**Proteins in the perchloric acid-soluble fraction of human blood plasma (1 to 330 of 661)**

Human plasma was treated with perchloric acid, which precipitates most abundant proteins. The proteins that remain in the supernatant were neutralized, digested and measured by label-free data-independent acquisition mass spectrometry. Heavily glycosylated and small acid-stable proteins tend to stay soluble, so this simple, cheap step acts as an enrichment for a distinct subset of plasma proteins.

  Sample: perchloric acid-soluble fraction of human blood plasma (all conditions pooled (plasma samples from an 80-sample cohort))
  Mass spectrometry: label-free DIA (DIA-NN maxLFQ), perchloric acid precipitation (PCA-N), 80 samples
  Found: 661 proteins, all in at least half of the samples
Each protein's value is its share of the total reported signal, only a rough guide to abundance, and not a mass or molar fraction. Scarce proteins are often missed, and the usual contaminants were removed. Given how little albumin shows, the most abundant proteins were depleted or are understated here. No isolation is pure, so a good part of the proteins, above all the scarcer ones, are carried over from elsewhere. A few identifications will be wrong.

ORM1 (Alpha-1-acid glycoprotein 1) [P02763]: 18%; APOH (Beta-2-glycoprotein 1) [P02749]: 10%; HPX (Hemopexin) [P02790]: 8.9%; APOA2 (Apolipoprotein A-II) [P02652]: 6%; ALB (Albumin) [P02768]: 5.6%; TTR (Transthyretin) [P02766]: 4.5%; ORM2 (Alpha-1-acid glycoprotein 2) [P19652]: 4%; SERPINA1 (Alpha-1-antitrypsin) [P01009]: 2.5%; P0DOX5 (Immunoglobulin gamma-1 heavy chain): 1.9%; P0DOX7 (Immunoglobulin kappa light chain): 1.9%; AMBP (Protein AMBP) [P02760]: 1.6%; PPBP (Platelet basic protein) [P02775]: 1.5%; APOA1 (Apolipoprotein A-I) [P02647]: 1.4%; IGHA1 (Immunoglobulin heavy constant alpha 1) [P01876]: 1.3%; SERPINC1 (Antithrombin-III) [P01008]: 1.2%; SERPINA6 (Corticosteroid-binding globulin) [P08185]: 1.1%; KNG1 (Kininogen-1) [P01042]: 1.1%; IGKC (Immunoglobulin kappa constant) [P01834]: 1.1%; SERPING1 (Plasma protease C1 inhibitor) [P05155]: 1%; IGHG2 (Immunoglobulin heavy constant gamma 2) [P01859]: 1%; APOC3 (Apolipoprotein C-III) [P02656]: 0.91%; SELENOP (Selenoprotein P) [P49908]: 0.9%; AHSG (Alpha-2-HS-glycoprotein) [P02765]: 0.84%; HP (Haptoglobin) [P00738]: 0.81%; SELL (L-selectin) [P14151]: 0.73%; SERPINA3 (Alpha-1-antichymotrypsin) [P01011]: 0.67%; P0DOX8 (Immunoglobulin lambda-1 light chain): 0.65%; PRG4 (Proteoglycan 4) [Q92954]: 0.65%.
IGLC3 (Immunoglobulin lambda constant 3) [P0DOY3]: 0.59%; ATRN (Attractin) [O75882]: 0.57%; APOD (Apolipoprotein D) [P05090]: 0.57%; CD44 (CD44 antigen) [P16070]: 0.51%; TF (Serotransferrin) [P02787]: 0.49%; AFM (Afamin) [P43652]: 0.47%; LYVE1 (Lymphatic vessel endothelial hyaluronic acid receptor 1) [Q9Y5Y7]: 0.47%; APOC1 (Apolipoprotein C-I) [P02654]: 0.45%; PF4 (Platelet factor 4) [P02776]: 0.42%; FGA (Fibrinogen alpha chain) [P02671]: 0.37%; C4A (Complement C4-A) [P0C0L4]: 0.37%; CLU (Clusterin) [P10909]: 0.36%; A2M (Alpha-2-macroglobulin) [P01023]: 0.33%; C3 (Complement C3) [P01024]: 0.33%; IGFBP3 (Insulin-like growth factor-binding protein 3) [P17936]: 0.32%; CFP (Properdin) [P27918]: 0.31%; SERPINA7 (Thyroxine-binding globulin) [P05543]: 0.3%; APOC2 (Apolipoprotein C-II) [P02655]: 0.29%; FGB (Fibrinogen beta chain) [P02675]: 0.25%; ITIH4 (Inter-alpha-trypsin inhibitor heavy chain H4) [Q14624]: 0.22%; LAMP2 (Lysosome-associated membrane glycoprotein 2) [P13473]: 0.22%; PTGDS (Prostaglandin-H2 D-isomerase) [P41222]: 0.22%; IGHV4-34 (Immunoglobulin heavy variable 4-34) [P06331]: 0.22%; IGLC7 (Immunoglobulin lambda constant 7) [A0M8Q6]: 0.21%; SERPINF2 (Alpha-2-antiplasmin) [P08697]: 0.2%; HRG (Histidine-rich glycoprotein) [P04196]: 0.17%; IGKV3-7 (Probable non-functional immunoglobulin kappa variable 3-7) [A0A075B6H7]: 0.17%; FGG (Fibrinogen gamma chain) [P02679]: 0.17%.
IGHM (Immunoglobulin heavy constant mu) [P01871]: 0.17%; LRG1 (Leucine-rich alpha-2-glycoprotein) [P02750]: 0.17%; ICAM2 (Intercellular adhesion molecule 2) [P13598]: 0.17%; HEG1 (Protein HEG homolog 1) [Q9ULI3]: 0.16%; TMSB4X (Thymosin beta-4) [P62328]: 0.15%; IGHG4 (Immunoglobulin heavy constant gamma 4) [P01861]: 0.15%; MMRN1 (Multimerin-1) [Q13201]: 0.14%; MMRN2 (Multimerin-2) [Q9H8L6]: 0.13%; FCGR3A (Low affinity immunoglobulin gamma Fc region receptor III-A) [P08637]: 0.12%; LAMP1 (Lysosome-associated membrane glycoprotein 1) [P11279]: 0.12%; GC (Vitamin D-binding protein) [P02774]: 0.11%; PTPRJ (Receptor-type tyrosine-protein phosphatase eta) [Q12913]: 0.1%; GP1BA (Platelet glycoprotein Ib alpha chain) [P07359]: 0.098%; P0DOX2 (Immunoglobulin alpha-2 heavy chain): 0.094%; IGKV3-20 (Immunoglobulin kappa variable 3-20) [P01619]: 0.093%; CCL14 (C-C motif chemokine 14) [Q16627]: 0.091%; IL1RAP (Interleukin-1 receptor accessory protein) [Q9NPH3]: 0.09%; IGKV3D-11 (Immunoglobulin kappa variable 3D-11) [A0A0A0MRZ8]: 0.086%; LCN2 (Neutrophil gelatinase-associated lipocalin) [P80188]: 0.083%; A1BG (Alpha-1B-glycoprotein) [P04217]: 0.079%; CPN2 (Carboxypeptidase N subunit 2) [P22792]: 0.078%; HBA1 (Hemoglobin subunit alpha) [P69905]: 0.07%; ITIH2 (Inter-alpha-trypsin inhibitor heavy chain H2) [P19823]: 0.07%; RNASE1 (Ribonuclease pancreatic) [P07998]: 0.069%; VTN (Vitronectin) [P04004]: 0.068%; APOA4 (Apolipoprotein A-IV) [P06727]: 0.067%; IGKV2D-29 (Immunoglobulin kappa variable 2D-29) [A0A075B6S2]: 0.066%; JCHAIN (Immunoglobulin J chain) [P01591]: 0.066%.
ICAM1 (Intercellular adhesion molecule 1) [P05362]: 0.065%; ICOSLG (ICOS ligand) [O75144]: 0.064%; IGLV3-21 (Immunoglobulin lambda variable 3-21) [P80748]: 0.063%; AGT (Angiotensinogen) [P01019]: 0.063%; CFHR2 (Complement factor H-related protein 2) [P36980]: 0.063%; APOE (Apolipoprotein E) [P02649]: 0.062%; AZGP1 (Zinc-alpha-2-glycoprotein) [P25311]: 0.062%; COL6A3 (Collagen alpha-3(VI) chain) [P12111]: 0.06%; CP (Ceruloplasmin) [P00450]: 0.06%; IGKV2-28/IGKV2D-28 (Immunoglobulin kappa variable 2-28) [A0A075B6P5]: 0.06%; CADM1 (Cell adhesion molecule 1) [Q9BY67]: 0.059%; PODXL (Podocalyxin) [O00592]: 0.058%; C4BPA (C4b-binding protein alpha chain) [P04003]: 0.057%; IGHG3 (Immunoglobulin heavy constant gamma 3) [P01860]: 0.057%; APOB (Apolipoprotein B-100) [P04114]: 0.056%; IGHV3-7 (Immunoglobulin heavy variable 3-7) [P01780]: 0.054%; ICAM3 (Intercellular adhesion molecule 3) [P32942]: 0.054%; IGHV3-74 (Immunoglobulin heavy variable 3-74) [A0A0B4J1X5]: 0.052%; IGLV1-51 (Immunoglobulin lambda variable 1-51) [P01701]: 0.052%; CSF1R (Macrophage colony-stimulating factor 1 receptor) [P07333]: 0.051%; FGFR1 (Fibroblast growth factor receptor 1) [P11362]: 0.051%; IGHV3-30/IGHV3-30-5 (Immunoglobulin heavy variable 3-30) [P01768]: 0.051%; COL1A2 (Collagen alpha-2(I) chain) [P08123]: 0.047%; IGLV3-27 (Immunoglobulin lambda variable 3-27) [P01718]: 0.046%; IGKV4-1 (Immunoglobulin kappa variable 4-1) [P06312]: 0.045%; FGL2 (Fibroleukin) [Q14314]: 0.044%; REG1A (Lithostathine-1-alpha) [P05451]: 0.044%; IGHV5-51 (Immunoglobulin heavy variable 5-51) [A0A0C4DH38]: 0.043%.
CFHR3 (Complement factor H-related protein 3) [Q02985]: 0.043%, seen in 79 of 80; CD55 (Complement decay-accelerating factor) [P08174]: 0.043%; PVR (Poliovirus receptor) [P15151]: 0.043%; IGLV3-10 (Immunoglobulin lambda variable 3-10) [A0A075B6K4]: 0.043%; GPNMB (Transmembrane glycoprotein NMB) [Q14956]: 0.042%; F2 (Prothrombin) [P00734]: 0.041%; BCHE (Cholinesterase) [P06276]: 0.041%; PLXDC2 (Plexin domain-containing protein 2) [Q6UX71]: 0.041%; MBL2 (Mannose-binding protein C) [P11226]: 0.041%; CFB (Complement factor B) [P00751]: 0.041%; HBB (Hemoglobin subunit beta) [P68871]: 0.039%; ITIH1 (Inter-alpha-trypsin inhibitor heavy chain H1) [P19827]: 0.038%; ACTB/ACTG1 (Actin, cytoplasmic 1) [P60709]: 0.038%; IGLV1-47 (Immunoglobulin lambda variable 1-47) [P01700]: 0.038%; LEAP2 (Liver-expressed antimicrobial peptide 2) [Q969E1]: 0.037%; NEB (Nebulin) [P20929]: 0.036%, seen in 79 of 80; RPS27A (Ubiquitin-ribosomal protein eS31 fusion protein) [P62979]: 0.036%; CD59 (CD59 glycoprotein) [P13987]: 0.036%; CFH (Complement factor H) [P08603]: 0.036%; C1QA (Complement C1q subcomponent subunit A) [P02745]: 0.035%; PI16 (Peptidase inhibitor 16) [Q6UXB8]: 0.035%; DEFB1 (Beta-defensin 1) [P60022]: 0.033%; SCGB1A1 (Uteroglobin) [P11684]: 0.033%; CBLN4 (Cerebellin-4) [Q9NTU7]: 0.033%; GSN (Gelsolin) [P06396]: 0.033%; SH3BGRL3 (SH3 domain-binding glutamic acid-rich-like protein 3) [Q9H299]: 0.032%; KIT (Mast/stem cell growth factor receptor Kit) [P10721]: 0.032%; IGKV1-39/IGKV1D-39 (Immunoglobulin kappa variable 1-39) [P01597]: 0.031%.
PLG (Plasminogen) [P00747]: 0.031%; C1QB (Complement C1q subcomponent subunit B) [P02746]: 0.03%; IGHV4-4 (Immunoglobulin heavy variable 4-4) [A0A075B6R2]: 0.029%; APCS (Serum amyloid P-component) [P02743]: 0.029%; SAA4 (Serum amyloid A-4 protein) [P35542]: 0.029%; LPA (Apolipoprotein(a)) [P08519]: 0.029%; BASP1 (Brain acid soluble protein 1) [P80723]: 0.028%; IGLV8-61 (Immunoglobulin lambda variable 8-61) [A0A075B6I0]: 0.027%, seen in 78 of 80; MAN1C1 (Mannosyl-oligosaccharide 1,2-alpha-mannosidase IC) [Q9NR34]: 0.027%, seen in 77 of 80; IGHV1-2 (Immunoglobulin heavy variable 1-2) [P23083]: 0.027%, seen in 79 of 80; NPC2 (NPC intracellular cholesterol transporter 2) [P61916]: 0.026%; IGFBP7 (Insulin-like growth factor-binding protein 7) [Q16270]: 0.026%; SERPIND1 (Heparin cofactor 2) [P05546]: 0.026%; SERPINA4 (Kallistatin) [P29622]: 0.026%; IGHV3-15 (Immunoglobulin heavy variable 3-15) [A0A0B4J1V0]: 0.026%, seen in 79 of 80; C1R (Complement C1r subcomponent) [P00736]: 0.026%; COL1A1 (Collagen alpha-1(I) chain) [P02452]: 0.025%; C1RL (Complement C1r subcomponent-like protein) [Q9NZP8]: 0.025%; APOM (Apolipoprotein M) [O95445]: 0.025%; IGLV7-46 (Immunoglobulin lambda variable 7-46) [A0A075B6I9]: 0.025%; IGKV3D-20 (Immunoglobulin kappa variable 3D-20) [A0A0C4DH25]: 0.025%, seen in 79 of 80; PROCR (Endothelial protein C receptor) [Q9UNN8]: 0.024%; SPARCL1 (SPARC-like protein 1) [Q14515]: 0.024%; LILRA3 (Leukocyte immunoglobulin-like receptor subfamily A member 3) [Q8N6C8]: 0.024%; C1QC (Complement C1q subcomponent subunit C) [P02747]: 0.024%; MEGF9 (Multiple epidermal growth factor-like domains protein 9) [Q9H1U4]: 0.024%; CFI (Complement factor I) [P05156]: 0.024%; CST6 (Cystatin-M) [Q15828]: 0.024%.
COL5A2 (Collagen alpha-2(V) chain) [P05997]: 0.023%; C9 (Complement component C9) [P02748]: 0.023%; IGHV1-46 (Immunoglobulin heavy variable 1-46) [P01743]: 0.023%; RBP4 (Retinol-binding protein 4) [P02753]: 0.023%; IGHV4-28 (Immunoglobulin heavy variable 4-28) [A0A0C4DH34]: 0.022%; GRN (Progranulin) [P28799]: 0.022%; ADGRG6 (Adhesion G-protein coupled receptor G6) [Q86SQ4]: 0.022%; C5 (Complement C5) [P01031]: 0.021%; IL6ST (Interleukin-6 receptor subunit beta) [P40189]: 0.021%; NECTIN1 (Nectin-1) [Q15223]: 0.02%; ZYX (Zyxin) [Q15942]: 0.02%; CBLN1 (Cerebellin-1) [P23435]: 0.02%; MERTK (Tyrosine-protein kinase Mer) [Q12866]: 0.019%; CCL18 (C-C motif chemokine 18) [P55774]: 0.019%; CLEC3B (Tetranectin) [P05452]: 0.019%; CHL1 (Neural cell adhesion molecule L1-like protein) [O00533]: 0.019%; IGFBP4 (Insulin-like growth factor-binding protein 4) [P22692]: 0.019%; PON1 (Serum paraoxonase/arylesterase 1) [P27169]: 0.019%; TXN (Thioredoxin) [P10599]: 0.019%; MST1 (Hepatocyte growth factor-like protein) [P26927]: 0.018%, seen in 76 of 80; IGKV1-8 (Immunoglobulin kappa variable 1-8) [A0A0C4DH67]: 0.018%; IL18BP (Interleukin-18-binding protein) [O95998]: 0.018%; LSAMP (Limbic system-associated membrane protein) [Q13449]: 0.018%; BST1 (ADP-ribosyl cyclase/cyclic ADP-ribose hydrolase 2) [Q10588]: 0.018%; OGN (Mimecan) [P20774]: 0.018%; C2 (Complement C2) [P06681]: 0.018%; IGKV1D-33/IGKV1-33 (Immunoglobulin kappa variable 1D-33) [P01593]: 0.017%, seen in 79 of 80; VASN (Vasorin) [Q6EMK4]: 0.017%.
IGKV3D-15 (Immunoglobulin kappa variable 3D-15) [A0A087WSY6]: 0.016%; SLPI (Antileukoproteinase) [P03973]: 0.016%; ADGRF5 (Adhesion G protein-coupled receptor F5) [Q8IZF2]: 0.016%; SRGN (Serglycin) [P10124]: 0.016%; IGHV4-30-2 (Immunoglobulin heavy variable 4-30-2) [A0A087WSY4]: 0.016%; GGH (Gamma-glutamyl hydrolase) [Q92820]: 0.016%; ALCAM (CD166 antigen) [Q13740]: 0.016%; IGLV3-19 (Immunoglobulin lambda variable 3-19) [P01714]: 0.015%; IGF2 (Insulin-like growth factor 2) [P01344]: 0.015%; FSTL1 (Follistatin-related protein 1) [Q12841]: 0.015%; TGOLN2 (Trans-Golgi network integral membrane protein 2) [O43493]: 0.015%; CD5L (CD5 antigen-like) [O43866]: 0.015%; SERPINA5 (Plasma serine protease inhibitor) [P05154]: 0.014%; NEGR1 (Neuronal growth regulator 1) [Q7Z3B1]: 0.014%; PROS1 (Vitamin K-dependent protein S) [P07225]: 0.014%; P0DOX3 (Immunoglobulin delta heavy chain): 0.014%; DEFA1 (Neutrophil defensin 1) [P59665]: 0.014%; SCGB3A1 (Secretoglobin family 3A member 1) [Q96QR1]: 0.014%; KLKB1 (Plasma kallikrein) [P03952]: 0.014%; C4B (Complement C4-B) [P0C0L5]: 0.013%; GM2A (Ganglioside GM2 activator) [P17900]: 0.013%; GUCA2A (Guanylin) [Q02747]: 0.013%; SERPINA10 (Protein Z-dependent protease inhibitor) [Q9UK55]: 0.013%; LUM (Lumican) [P51884]: 0.013%; CD58 (Lymphocyte function-associated antigen 3) [P19256]: 0.013%; GOLM1 (Golgi membrane protein 1) [Q8NBJ4]: 0.013%; CFHR1 (Complement factor H-related protein 1) [Q03591]: 0.013%, seen in 76 of 80; FETUB (Fetuin-B) [Q9UGM5]: 0.013%.
ACAN (Aggrecan core protein) [P16112]: 0.013%; CCL16 (C-C motif chemokine 16) [O15467]: 0.013%, seen in 79 of 80; CUTA (Protein CutA) [O60888]: 0.012%; HPR (Haptoglobin-related protein) [P00739]: 0.012%; PCOLCE (Procollagen C-endopeptidase enhancer 1) [Q15113]: 0.012%; FABP1 (Fatty acid-binding protein, liver) [P07148]: 0.012%; PIK3IP1 (Phosphoinositide-3-kinase-interacting protein 1) [Q96FE7]: 0.012%; IGLV1-40 (Immunoglobulin lambda variable 1-40) [P01703]: 0.011%, seen in 78 of 80; SNCA (Alpha-synuclein) [P37840]: 0.011%; OSMR (Oncostatin-M-specific receptor subunit beta) [Q99650]: 0.011%; F5 (Coagulation factor V) [P12259]: 0.011%; C1S (Complement C1s subcomponent) [P09871]: 0.011%; TLN1 (Talin-1) [Q9Y490]: 0.011%; IGLV2-14 (Immunoglobulin lambda variable 2-14) [P01704]: 0.011%, seen in 55 of 80; BIN2 (Bridging integrator 2) [Q9UBW5]: 0.011%; APOL1 (Apolipoprotein L1) [O14791]: 0.011%; LOX (Protein-lysine 6-oxidase) [P28300]: 0.011%; NCAM1 (Neural cell adhesion molecule 1) [P13591]: 0.011%; EFEMP1 (EGF-containing fibulin-like extracellular matrix protein 1) [Q12805]: 0.011%; IGLV3-9 (Immunoglobulin lambda variable 3-9) [A0A075B6K5]: 0.011%; B2M (Beta-2-microglobulin) [P61769]: 0.011%; FCGR3B (Low affinity immunoglobulin gamma Fc region receptor III-B) [O75015]: 0.011%, seen in 71 of 80; APOF (Apolipoprotein F) [Q13790]: 0.011%; PZP (Pregnancy zone protein) [P20742]: 0.011%, seen in 74 of 80; PECAM1 (Platelet endothelial cell adhesion molecule) [P16284]: 0.011%; TRIO (Triple functional domain protein) [O75962]: 0.01%, seen in 49 of 80; CPN1 (Carboxypeptidase N catalytic chain) [P15169]: 0.01%; IGKV2D-24/IGKV2-24 (Probable non-functional immunoglobulin kappa variable 2D-24) [A0A075B6R9]: 0.0097%, seen in 79 of 80.
EGFR (Epidermal growth factor receptor) [P00533]: 0.0096%; PTPRM (Receptor-type tyrosine-protein phosphatase mu) [P28827]: 0.0096%; SPINK5 (Serine protease inhibitor Kazal-type 5) [Q9NQ38]: 0.0095%; CSF1 (Macrophage colony-stimulating factor 1) [P09603]: 0.0095%; SIRPA (Tyrosine-protein phosphatase non-receptor type substrate 1) [P78324]: 0.0094%; DPEP2 (Dipeptidase 2) [Q9H4A9]: 0.0093%; ADIPOQ (Adiponectin) [Q15848]: 0.0092%, seen in 79 of 80; NBL1 (Neuroblastoma suppressor of tumorigenicity 1) [P41271]: 0.0092%; F12 (Coagulation factor XII) [P00748]: 0.0091%; RNASE2 (Non-secretory ribonuclease) [P10153]: 0.009%; IGHV6-1 (Immunoglobulin heavy variable 6-1) [A0A0B4J1U7]: 0.009%; LTBP1 (Latent-transforming growth factor beta-binding protein 1) [Q14766]: 0.0088%; LTBP2 (Latent-transforming growth factor beta-binding protein 2) [Q14767]: 0.0087%; ABI3BP (Target of Nesh-SH3) [Q7Z7G0]: 0.0086%; S100A9 (Protein S100-A9) [P06702]: 0.0085%; LYZ (Lysozyme C) [P61626]: 0.0084%; SPINK1 (Serine protease inhibitor Kazal-type 1) [P00995]: 0.0084%; PTPRC (Receptor-type tyrosine-protein phosphatase C) [P08575]: 0.0084%; CCDC126 (Coiled-coil domain-containing protein 126) [Q96EE4]: 0.0084%; SDC1 (Syndecan-1) [P18827]: 0.0083%; MMP14 (Matrix metalloproteinase-14) [P50281]: 0.0082%, seen in 79 of 80; C4BPB (C4b-binding protein beta chain) [P20851]: 0.0081%; CFD (Complement factor D) [P00746]: 0.008%; QSOX1 (Sulfhydryl oxidase 1) [O00391]: 0.008%, seen in 78 of 80; TUBA1C (Tubulin alpha-1C chain) [Q9BQE3]: 0.0079%, seen in 79 of 80; ADGRG2 (Adhesion G-protein coupled receptor G2) [Q8IZP9]: 0.0079%; FCN3 (Ficolin-3) [O75636]: 0.0076%, seen in 76 of 80; IGHV5-10-1 (Immunoglobulin heavy variable 5-10-1) [A0A0J9YXX1]: 0.0076%, seen in 75 of 80.
IGHV3-9/IGHV3-43D (Immunoglobulin heavy variable 3-9) [P01782]: 0.0076%; S100A8 (Protein S100-A8) [P05109]: 0.0074%; MARCKS (Myristoylated alanine-rich C-kinase substrate) [P29966]: 0.0073%; PGLYRP2 (N-acetylmuramoyl-L-alanine amidase) [Q96PD5]: 0.0073%; SH3BGRL2 (SH3 domain-binding glutamic acid-rich-like protein 2) [Q9UJC5]: 0.0073%; LGALS3BP (Galectin-3-binding protein) [Q08380]: 0.0072%; SH3BGRL (Adapter SH3BGRL) [O75368]: 0.0072%; F10 (Coagulation factor X) [P00742]: 0.0072%; AXL (Tyrosine-protein kinase receptor UFO) [P30530]: 0.0071%; NTM (Neurotrimin) [Q9P121]: 0.007%; ITGB1 (Integrin beta-1) [P05556]: 0.007%; PDLIM1 (PDZ and LIM domain protein 1) [O00151]: 0.007%; PLTP (Phospholipid transfer protein) [P55058]: 0.007%; CDH13 (Cadherin-13) [P55290]: 0.0068%; VNN1 (Pantetheinase) [O95497]: 0.0068%; CTRB2 (Chymotrypsinogen B2) [Q6GPI1]: 0.0068%; IGHV2-70D (Immunoglobulin heavy variable 2-70D) [A0A0C4DH43]: 0.0067%, seen in 77 of 80; FABP5 (Fatty acid-binding protein 5) [Q01469]: 0.0066%; PF4V1 (Platelet factor 4 variant) [P10720]: 0.0066%; CDHR5 (Cadherin-related family member 5) [Q9HBB8]: 0.0065%; C8G (Complement component C8 gamma chain) [P07360]: 0.0064%; CD99 (CD99 antigen) [P14209]: 0.0064%; VCAM1 (Vascular cell adhesion protein 1) [P19320]: 0.0063%; PTPRZ1 (Receptor-type tyrosine-protein phosphatase zeta) [P23471]: 0.0062%; NTRK2 (BDNF/NT-3 growth factors receptor) [Q16620]: 0.0062%; IGHV2-5 (Immunoglobulin heavy variable 2-5) [P01817]: 0.0062%; C8B (Complement component C8 beta chain) [P07358]: 0.0061%; MANSC1 (MANSC domain-containing protein 1) [Q9H8J5]: 0.006%.
TCN1 (Transcobalamin-1) [P20061]: 0.0059%; THY1 (Thy-1 membrane glycoprotein) [P04216]: 0.0059%; SHROOM3 (Protein Shroom3) [Q8TF72]: 0.0058%; IGLV4-69 (Immunoglobulin lambda variable 4-69) [A0A075B6H9]: 0.0058%, seen in 79 of 80; CALD1 (Caldesmon) [Q05682]: 0.0057%; INHBC (Inhibin beta C chain) [P55103]: 0.0057%, seen in 79 of 80; VASP (Vasodilator-stimulated phosphoprotein) [P50552]: 0.0056%, seen in 79 of 80; NECTIN3 (Nectin-3) [Q9NQS3]: 0.0056%; ITIH3 (Inter-alpha-trypsin inhibitor heavy chain H3) [Q06033]: 0.0055%; IGLV2-11 (Immunoglobulin lambda variable 2-11) [P01706]: 0.0054%, seen in 77 of 80; UMOD (Uromodulin) [P07911]: 0.0054%; PRAP1 (Proline-rich acidic protein 1) [Q96NZ9]: 0.0053%; CD226 (CD226 antigen) [Q15762]: 0.0052%; SERPINF1 (Pigment epithelium-derived factor) [P36955]: 0.0052%; SULF2 (Extracellular sulfatase Sulf-2) [Q8IWU5]: 0.0051%; IGHV3-35 (Probable non-functional immunoglobulin heavy variable 3-35) [A0A0C4DH35]: 0.0051%, seen in 75 of 80; C7 (Complement component C7) [P10643]: 0.0049%; MGP (Matrix Gla protein) [P08493]: 0.0049%; FSHB (Follitropin subunit beta) [P01225]: 0.0048%, seen in 66 of 80; IL13RA1 (Interleukin-13 receptor subunit alpha-1) [P78552]: 0.0048%; FN1 (Fibronectin) [P02751]: 0.0048%; SELP (P-selectin) [P16109]: 0.0048%.

Alpha-1-acid glycoprotein 1, beta-2-glycoprotein 1, hemopexin and apolipoprotein A-II lead the list, while albumin, immunoglobulins and transferrin rank much lower than in whole plasma, matching the known selectivity of acid precipitation for heavily glycosylated proteins. Platelet basic protein and platelet factor 4 rank fairly high, so platelet activation during blood handling can influence this fraction. Shed receptor ectodomains such as L-selectin, CD44 and LYVE1 are also prominent.